# RNASEH2A (Ribonuclease H2 subunit A) in Homo sapiens [O75792] (entries 1 to 300 of 600)

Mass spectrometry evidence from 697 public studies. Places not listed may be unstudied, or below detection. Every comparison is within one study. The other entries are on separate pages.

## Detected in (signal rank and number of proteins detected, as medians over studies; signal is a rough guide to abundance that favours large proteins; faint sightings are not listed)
- DKFZ-BT66 cells	no. 180 of 5700 (1 study)
- mobilized peripheral blood CD34+ cells	no. 690 of 8300 (1 study)
- leukemic stem/progenitor cells	no. 760 of 7800 (1 study)
- MAST109 cells	no. 830 of 8700 (1 study)
- JeKo-1 cells	no. 700 of 5500 (1 study)
- Jurkat cells	no. 740 of 5600 (19 studies, middle half 580 to 1000)
- T-ALL cells	no. 740 of 4800 (2 studies, 230 to 1200)
- MOLT-4 cells	no. 810 of 5600 (2 studies, 780 to 840)
- lymphoma cell lines	no. 1100 of 9100 (1 study)
- RC-K8 cells	no. 1000 of 7800 (1 study)
- Mast97 cells	no. 1100 of 8700 (1 study)
- ML-2 cells	no. 1000 of 5800 (1 study)
- SUP-T1 cells	no. 690 of 2700 (2 studies, 450 to 930)
- OCI-AML2 cells	no. 980 of 5200 (2 studies, 840 to 1100)
- HPB-ALL cells	no. 780 of 3200 (1 study)
- exocrine pancreas parenchyma	no. 1100 of 5900 (1 study)
- HL-60 cells	no. 950 of 4600 (6 studies, 550 to 1500)
- Kasumi-1 cells	no. 950 of 4500 (3 studies, 820 to 1400)
- KARPAS-45 cells	no. 840 of 3400 (1 study)
- HEK293A cells	no. 960 of 4400 (1 study)
- OCI-AML5 cells	no. 1100 of 5900 (1 study)
- LOUCY cells	no. 900 of 3600 (1 study)
- thymus	no. 840 of 3100 (1 study)
- THP-1 cells	no. 1100 of 5500 (14 studies, middle half 980 to 1400)
- KG-1a cells	no. 1200 of 6000 (1 study)
- CD34+ hematopoietic stem/progenitor cells	no. 1300 of 7000 (1 study)
- MV4-11 cells	no. 1200 of 6300 (6 studies, 820 to 2300)
- pancreatic stroma	no. 1200 of 5300 (1 study)
- KCNR cells	no. 1500 of 8700 (1 study)
- PLB-985 cells	no. 1200 of 5900 (1 study)
- LX-2 cells	no. 1400 of 7300 (2 studies, 1300 to 1400)
- AMO-1 cells	no. 1000 of 3900 (2 studies, 570 to 1500)
- U1 cells (Homo sapiens with Human immunodeficiency virus 1)	no. 1300 of 6400 (1 study)
- THP-1 cells (Homo sapiens with Semliki Forest virus)	no. 1200 of 4900 (1 study)
- PEER cells	no. 980 of 3400 (1 study)
- giant cell tumor of bone cells	no. 1400 of 7000 (1 study)
- MFM223 and MDA-MB-231 cells	no. 1400 of 6900 (1 study)
- AML blasts	no. 1300 of 5800 (2 studies, 950 to 1700)
- 1321N1 cells	no. 1800 of 11000 (1 study)
- P12-ICHIKAWA cells	no. 1000 of 3300 (1 study)
- PL-21 cells	no. 1300 of 5700 (1 study)
- SIG-M5 cells	no. 1400 of 5800 (1 study)
- ALL-SIL cells	no. 1000 of 3300 (1 study)
- EOL-1 cells	no. 1400 of 5900 (1 study)
- OVCAR-8 cells	no. 1400 of 6300 (2 studies, 150 to 2700)
- RS4;11 cells	no. 1400 of 5800 (1 study)
- OPM-2 cells	no. 1700 of 8100 (1 study)
- bone marrow plasma cells	no. 1400 of 5900 (1 study)
- TEX cells	no. 1500 of 6800 (1 study)
- CCRF-CEM cells	no. 1100 of 3600 (1 study)
- MOLM-13 cells	no. 1500 of 5800 (3 studies, 640 to 2100)
- NB4 cells	no. 1500 of 6000 (1 study)
- vertebra	no. 1400 of 5700 (1 study)
- OCI-AML3 cells	no. 1300 of 4300 (3 studies, 1000 to 1500)
- synovial membrane	no. 1600 of 7000 (1 study)
- CD34+ bone marrow cells	no. 1300 of 4100 (1 study)
- OCI-Ly1 cells	no. 1800 of 7900 (1 study)
- Ramos cells	no. 1400 of 4500 (5 studies, 960 to 1700)
- LP-1 cells	no. 1800 of 8100 (1 study)
- bone marrow	no. 1300 of 3800 (2 studies, 1200 to 1300)
- monocytes	no. 1200 of 3400 (2 studies, 1200 to 1300)
- DAOY cells	no. 1600 of 5900 (2 studies)
- A2780 cells	no. 1800 of 7300 (3 studies, 1300 to 2300)
- U937 cells	no. 1500 of 5400 (6 studies, 1200 to 1700)
- SW1463 cells	no. 2000 of 8600 (1 study)
- osteosarcoma cells	no. 1800 of 7100 (1 study)
- SW480 cells	no. 1700 of 6700 (8 studies, middle half 1400 to 2000)
- telencephalic organoids	no. 1600 of 5900 (1 study)
- CHME3 cells	no. 1300 of 3800 (1 study)
- liver metastasis	no. 1800 of 7000 (1 study)
- QBI-293 cells	no. 1800 of 7000 (1 study)
- bone marrow leukemic blasts	no. 1000 of 2200 (1 study)
- H460 cells	no. 1700 of 6500 (1 study)
- Flp-In T-REx 293 cells	no. 2000 of 8300 (1 study)
- ME-1 cells	no. 1600 of 5800 (1 study)
- DKFZ-BT40 cells	no. 1700 of 5600 (1 study)
- HEK293 cells	no. 1700 of 6200 (42 studies, middle half 1500 to 2300)
- NALM-6 cells	no. 2000 of 8100 (1 study)
- SH-SY5Y cells	no. 1900 of 7500 (13 studies, middle half 1600 to 2200)
- H9 embryonic stem cells	no. 1500 of 4600 (1 study)
- MOLT-16 cells	no. 1300 of 3400 (1 study)
- AML cells	no. 1700 of 5800 (4 studies, 870 to 2700)
- SKM-1 cells	no. 1800 of 6000 (1 study)
- SW620 cells	no. 1900 of 6700 (4 studies, 1800 to 2200)
- C-28/I2 cells	no. 1400 of 3800 (1 study)
- peripheral blood AML blasts	no. 1700 of 5500 (1 study)
- RPMI-8226 cells	no. 1800 of 6200 (2 studies)
- peripheral blood leukemia cells	no. 1700 of 5600 (3 studies, 1600 to 1900)
- melanoma	no. 2000 of 7400 (2 studies, 1900 to 2100)
- SQ20B cells	no. 1300 of 3200 (1 study)
- HEL92.1.7 cells	no. 1800 of 5800 (1 study)
- JJN-3 cells	no. 2200 of 8400 (1 study)
- SET-2 cells	no. 1900 of 5900 (1 study)
- pelvis	no. 1800 of 5400 (1 study)
- double-positive cells	no. 1900 of 5800 (1 study)
- MM6 cells	no. 1900 of 5900 (1 study)
- KMS-34 cells	no. 1700 of 4700 (1 study)
- HMy2.C1R cells	no. 2200 of 7700 (1 study)
- hESC-derived organoids	no. 2100 of 7200 (1 study)
- PNT1A cells	no. 1800 of 5300 (1 study)
- Flp-In 293 cells	no. 2200 of 7700 (1 study)
- Mono-Mac-6 cells	no. 1900 of 6000 (1 study)
- HEK293T cells	no. 1900 of 5500 (41 studies, middle half 1600 to 2300)
- KG-1 cells	no. 2000 of 6000 (1 study)
- frontal lobe	no. 1400 of 2900 (1 study)
- Burkitt lymphoma tumor	no. 1800 of 4900 (1 study)
- LS174T cells	no. 2000 of 6000 (1 study)
- THP-1 macrophages	no. 1900 of 5200 (6 studies, 1100 to 2200)
- neutrophils	no. 1400 of 2800 (3 studies, 1300 to 1900)
- SEM cells	no. 2400 of 8100 (1 study)
- OECM-1 cells	no. 2100 of 6700 (1 study)
- HFFF-TERT fibroblasts (Homo sapiens with human cytomegalovirus)	no. 2000 of 5800 (1 study)
- skin-derived mast cells	no. 1700 of 4100 (1 study)
- H1299 cells	no. 2200 of 7300 (3 studies, 2000 to 4800)
- stem cell-derived cerebral organoids	no. 2000 of 5600 (1 study)
- umbilical cord blood	no. 1200 of 2200 (1 study)
- NBL-S cells	no. 1700 of 3900 (1 study)
- MD55A3 cells	no. 2300 of 7700 (1 study)
- UT-7 cells	no. 2000 of 5900 (1 study)
- low-density neutrophils	no. 1500 of 3200 (1 study)
- HSB-2 cells	no. 1500 of 3300 (1 study)
- Caco-2 cells	no. 2000 of 5700 (4 studies, 290 to 3200)
- hematopoietic stem cells	no. 1600 of 3500 (1 study)
- PC-3 and PC-3M cells	no. 1400 of 2600 (1 study)
- MEG-01 cells	no. 2300 of 7400 (1 study)
- CD4+ CAR-T cells	no. 1900 of 5100 (1 study)
- CD8+ CAR-T cells	no. 2200 of 6400 (1 study)
- HLE-B3 cells	no. 1900 of 4600 (1 study)
- iPSC-derived neurons	no. 2400 of 7500 (4 studies, 1600 to 3400)
- AC16 cells (Homo sapiens with Severe acute respiratory syndrome coronavirus 2)	no. 1800 of 4400 (1 study)
- HEK293 Flp-In cells	no. 2500 of 8400 (1 study)
- Panc 10.05 cells	no. 2000 of 5500 (1 study)
- fibroblasts (Homo sapiens with Murine respirovirus)	no. 2400 of 7300 (1 study)
- HaCaT cells	no. 2300 of 7100 (4 studies, 1800 to 2700)
- T-REx-293 cells	no. 2300 of 7100 (2 studies, 1600 to 3000)
- THP-1 cells (Homo sapiens with Mycobacterium marinum)	no. 1500 of 3100 (1 study)
- MelJuSo cells	no. 2300 of 6700 (1 study)
- COR-L24 cells	no. 2600 of 8500 (1 study)
- regulatory T cells	no. 1600 of 3100 (1 study)
- A549 cells	no. 2400 of 7100 (20 studies, middle half 1900 to 3400)
- MM.1S cells	no. 2100 of 5600 (8 studies, middle half 1200 to 2200)
- umbilical vein endothelial cells	no. 2300 of 6500 (1 study)
- NCI-H929 cells	no. 2600 of 8500 (1 study)
- CD4+CCR6+ T cells	no. 2000 of 5000 (1 study)
- HaCaT cells (Homo sapiens with Human alphaherpesvirus 1)	no. 2200 of 5800 (1 study)
- NB1 cells	no. 2600 of 8300 (2 studies, 2400 to 2800)
- THP-1 macrophages (Homo sapiens with Vaccinia virus)	no. 2400 of 7200 (1 study)
- BJ-5ta cells	no. 2300 of 6400 (1 study)
- colorectal tumor	no. 2600 of 8000 (2 studies, 1700 to 3500)
- memory T cells	no. 2100 of 5500 (1 study)
- induced pluripotent stem cells	no. 2500 of 7700 (14 studies, middle half 2000 to 3200)
- LNCaP AI cells	no. 2400 of 6700 (1 study)
- cancer cell lines	no. 2400 of 6900 (2 studies, 1700 to 3100)
- SNU-387 cells	no. 2300 of 6300 (2 studies, 2100 to 2500)
- SNU-C5 cells	no. 2600 of 8000 (1 study)
- LUHMES cells	no. 2000 of 4700 (2 studies, 1700 to 2400)
- LS1034 cells	no. 2600 of 7900 (1 study)
- SD-1 cells	no. 2200 of 5700 (1 study)
- vertebra bone marrow	no. 2200 of 5400 (1 study)
- UM-UC-3 cells	no. 1900 of 4100 (2 studies, 1100 to 2700)
- SNU-C5 cells (Homo sapiens with Escherichia coli)	no. 2800 of 9100 (1 study)
- neurons	no. 2300 of 5800 (1 study)
- chronic lymphocytic leukemia cells	no. 1800 of 3600 (2 studies, 1500 to 2100)
- HAP1 cells	no. 2500 of 7100 (10 studies, middle half 2000 to 2900)
- A549 cells (Homo sapiens with Severe acute respiratory syndrome coronavirus 2)	no. 2300 of 6000 (2 studies, 2100 to 2500)
- KBM-7 cells	no. 2600 of 7500 (1 study)
- C1R cells	no. 1400 of 2200 (1 study)
- bone marrow mesenchymal stem cells	no. 2500 of 7100 (1 study)
- neuroblastoma cells	no. 1900 of 3800 (1 study)
- tonsil	no. 2100 of 5000 (1 study)
- HK-2 cells	no. 2100 of 4600 (2 studies, 2000 to 2200)
- Ewing sarcoma cells	no. 2600 of 7300 (1 study)
- SCC61 cells	no. 1700 of 3300 (1 study)
- lung adenocarcinoma cells	no. 2600 of 7100 (2 studies, 1500 to 3600)
- A1847 cells	no. 2000 of 4400 (1 study)
- cervical squamous cell carcinoma cells	no. 2400 of 6300 (1 study)
- SK-N-BE(2) cells	no. 2500 of 6600 (2 studies, 2400 to 2500)
- cultured cancer cells	no. 2800 of 8300 (1 study)
- trophectoderm-like cells	no. 2800 of 8600 (1 study)
- conventional CD4+ T cells	no. 1700 of 3000 (1 study)
- tumor pericytes	no. 2300 of 5600 (1 study)
- ChiPS4 cells	no. 1900 of 3900 (1 study)
- Merkel cell carcinoma xenograft tumor (Homo sapiens with Mus musculus)	no. 3200 of 11000 (1 study)
- K562 cells	no. 2400 of 6000 (22 studies, middle half 2000 to 2900)
- HGEK-16 gingival keratinocytes (Homo sapiens with Aggregatibacter aphrophilus with Aggregatibacter actinomycetemcomitans)	no. 1800 of 3300 (1 study)
- LM2 cells	no. 2600 of 7400 (1 study)
- HGEK-16 gingival keratinocytes	no. 1700 of 3100 (1 study)
- T cells	no. 1900 of 3700 (5 studies, 680 to 2200)
- SU.86.86 cells	no. 2800 of 7900 (1 study)
- A549-hACE2 cells (Homo sapiens with Severe acute respiratory syndrome coronavirus 2)	no. 2500 of 6700 (1 study)
- medulloblastoma	no. 2700 of 7700 (2 studies, 2200 to 3300)
- SK-MEL-2 cells	no. 2500 of 6600 (1 study)
- SK-N-SH cells (Homo sapiens with Severe acute respiratory syndrome coronavirus 2)	no. 2100 of 4600 (1 study)
- osteoblasts	no. 2600 of 7100 (1 study)
- A549-hACE2 cells	no. 2600 of 6700 (1 study)
- U251 cells	no. 2600 of 6600 (2 studies, 2200 to 2900)
- ventricular zone	no. 1600 of 2600 (1 study)
- embryonic stem cells	no. 2700 of 7200 (5 studies, 1500 to 3300)
- SK-MEL-28 cells	no. 3300 of 11000 (1 study)
- glioblastoma cells	no. 2700 of 7200 (1 study)
- U2OS cells	no. 2600 of 6700 (11 studies, middle half 2400 to 3000)
- neural progenitor cells	no. 2700 of 7300 (3 studies, 1200 to 2800)
- SNU-423 cells	no. 2600 of 6600 (1 study)
- SiHa cells (Homo sapiens with Human papillomavirus type 16)	no. 2000 of 3900 (1 study)
- NT2-D1 cells	no. 2200 of 4800 (1 study)
- mammary epithelial and breast cancer cell lines	no. 2100 of 4300 (1 study)
- A549 cells (Homo sapiens with Influenza B virus)	no. 2400 of 5300 (1 study)
- PANC-1 and stellate cell co-culture	no. 1500 of 2200 (1 study)
- CHLA-266 cells	no. 1700 of 2700 (1 study)
- NCI-H292 cells	no. 2500 of 6000 (1 study)
- MUTZ-3 cells	no. 2100 of 4200 (1 study)
- SKOV3-IP1 cells	no. 2600 of 6300 (1 study)
- LS180 cells	no. 3400 of 11000 (1 study)
- NCI-H660 cells	no. 3200 of 9500 (1 study)
- ABC-1 cells	no. 1900 of 3300 (1 study)
- AsPC-1 cells	no. 2700 of 6700 (1 study)
- OMM2.5 cells	no. 1900 of 3400 (1 study)
- MCF7 and T47D cells	no. 2900 of 7400 (1 study)
- MDA-MB-468 cells	no. 2600 of 6200 (4 studies, 960 to 3700)
- diffuse intrinsic pontine glioma cells	no. 1700 of 2600 (1 study)
- 293T cells	no. 2900 of 7600 (1 study)
- 293T cells (Homo sapiens with Severe acute respiratory syndrome coronavirus 2)	no. 2900 of 7600 (1 study)
- A549 cells (Homo sapiens with Influenza A virus)	no. 2500 of 5600 (3 studies, 2400 to 3100)
- SU-DIPGXIII cells	no. 1700 of 2600 (1 study)
- T2 cells	no. 2300 of 4700 (1 study)
- SW1990 cells	no. 2800 of 7000 (1 study)
- HGEK-16 gingival keratinocytes (Homo sapiens with Aggregatibacter aphrophilus)	no. 2000 of 3300 (1 study)
- Patu-T cells	no. 1800 of 2800 (1 study)
- SaOS-2 cells	no. 2500 of 5400 (2 studies, 1700 to 3300)
- PC-3 cells	no. 2800 of 6600 (8 studies, middle half 2300 to 3200)
- pericytes (Homo sapiens with Severe acute respiratory syndrome coronavirus 2)	no. 2700 of 6500 (1 study)
- LNCaP cells	no. 2700 of 6300 (5 studies, 2100 to 3200)
- DU145 cells	no. 2700 of 6200 (2 studies, 2000 to 3400)
- SK-N-BE(2) cells (Homo sapiens with Human alphaherpesvirus 3)	no. 2600 of 5600 (1 study)
- SK-MEL-147 cells	no. 3100 of 8000 (1 study)
- naive T cells	no. 2500 of 5400 (1 study)
- prostate cancer cells	no. 3400 of 9600 (1 study)
- pericytes (Homo sapiens with Human immunodeficiency virus 1 with Severe acute respiratory syndrome coronavirus 2)	no. 2800 of 6500 (1 study)
- A375 cells	no. 2700 of 6100 (11 studies, middle half 2100 to 3200)
- fibroblasts	no. 2900 of 7000 (4 studies, 2200 to 4100)
- NCI-H1568 cells	no. 2900 of 7200 (1 study)
- JSQ-3 cells	no. 2000 of 3300 (1 study)
- AC16 cells	no. 2800 of 6500 (2 studies, 2500 to 3100)
- SW48 cells	no. 2000 of 3400 (1 study)
- SeAx cells	no. 2100 of 3500 (1 study)
- BeWo b30 cells	no. 2200 of 4000 (1 study)
- DLD-1 cells	no. 2200 of 3800 (7 studies, 1200 to 3000)
- acute myeloid leukemia cells	no. 2300 of 4300 (1 study)
- fibroblasts (Homo sapiens with human cytomegalovirus)	no. 2800 of 6600 (1 study)
- keratinocytes	no. 2300 of 4200 (2 studies, 2000 to 2600)
- Huh7 cells	no. 3100 of 7600 (7 studies, 1800 to 4200)
- HCT-15 cells	no. 2700 of 5900 (2 studies, 2600 to 2800)
- pelvis bone marrow	no. 2600 of 5500 (1 study)
- Huh7 xenograft tumor (Homo sapiens with Mus musculus)	no. 2300 of 4400 (1 study)
- SW480 and SW620 cells	no. 2100 of 3700 (1 study)
- NLF cells	no. 2100 of 3600 (1 study)
- articular chondrocytes	no. 3000 of 7200 (1 study)
- HEK293T cells (Homo sapiens with Severe acute respiratory syndrome coronavirus 2)	no. 2600 of 5200 (1 study)
- cultured adipocytes	no. 2800 of 6000 (1 study)
- cardiac organoids	no. 2200 of 3700 (1 study)
- peripheral blood mononuclear cells	no. 2800 of 6100 (4 studies, 1900 to 3400)
- iPSC-derived astrocytes	no. 2900 of 6800 (2 studies, 1600 to 4300)
- RKO cells	no. 3000 of 7000 (5 studies, 2600 to 3800)
- TT cells	no. 3200 of 8100 (1 study)
- hTERT RPE-1 cells	no. 3200 of 7800 (2 studies, 2900 to 3400)
- mesangial cells	no. 3000 of 6800 (1 study)
- MDA-MB-231 cells	no. 2700 of 5700 (23 studies, middle half 2300 to 3200)
- skull	no. 2600 of 5100 (1 study)
- 1BR3-hTERT cells	no. 3100 of 7400 (1 study)
- HT-29 cells	no. 3300 of 8300 (4 studies, 2500 to 3800)
- stem cell-derived islets	no. 2500 of 4700 (1 study)
- HMEC-1 cells	no. 2100 of 3300 (1 study)
- BE(2)-C cells	no. 2700 of 5400 (2 studies, 1900 to 3400)
- RPE1 cells	no. 2500 of 4600 (3 studies, 1900 to 3700)
- MKL-1 cells (Homo sapiens with Merkel cell polyomavirus)	no. 2300 of 3900 (1 study)
- OKF6/TERT1 cells	no. 2300 of 4100 (1 study)
- MEL202 R625G-DEG cells	no. 3200 of 7900 (1 study)
- H441 cells	no. 3200 of 7700 (2 studies, 2600 to 3800)
- A549-ACE2 cells	no. 2800 of 5700 (3 studies, 2200 to 3700)
- A549-ACE2 cells (Homo sapiens with Severe acute respiratory syndrome coronavirus 2)	no. 2800 of 5700 (3 studies, 2300 to 4000)
- medulloblastoma tumor	no. 3300 of 8300 (1 study)
- AGS cells	no. 2900 of 6400 (2 studies, 2800 to 3100)
- Panc-1 cells	no. 3000 of 6600 (5 studies, 2300 to 3300)
- MIA PaCa-2 cells	no. 2900 of 6100 (8 studies, middle half 2600 to 3300)
- HFFF2 cells (Homo sapiens with Human betaherpesvirus 5)	no. 3000 of 6800 (1 study)
- BEAS-2B cells	no. 2600 of 5100 (2 studies, 1400 to 3800)
- PSN1 cells	no. 3500 of 8900 (1 study)
- Huh7 cells (Homo sapiens with Severe acute respiratory syndrome coronavirus 2)	no. 2800 of 5900 (2 studies, 1900 to 3800)
- LN-229 cells	no. 2000 of 2900 (1 study)
- EGI-1 cells	no. 2800 of 5800 (1 study)
- SCaBER cells	no. 2700 of 5400 (1 study)
- RCC4 cells	no. 3000 of 6300 (1 study)
- HGEK-16 gingival keratinocytes (Homo sapiens with Aggregatibacter actinomycetemcomitans)	no. 2200 of 3300 (1 study)
- neural stem cells	no. 3400 of 8400 (2 studies, 3100 to 3800)
- induced neurons	no. 3300 of 7600 (3 studies, 1400 to 4500)
- MO3.13 cells	no. 2100 of 3200 (1 study)
- GP2d cells	no. 3000 of 6200 (1 study)
- naive pluripotent stem cells	no. 2500 of 4300 (1 study)
- NCI-H23 cells	no. 2800 of 5400 (2 studies, 1200 to 4300)
- SK-N-SH cells (Homo sapiens with Japanese encephalitis virus)	no. 2100 of 3200 (1 study)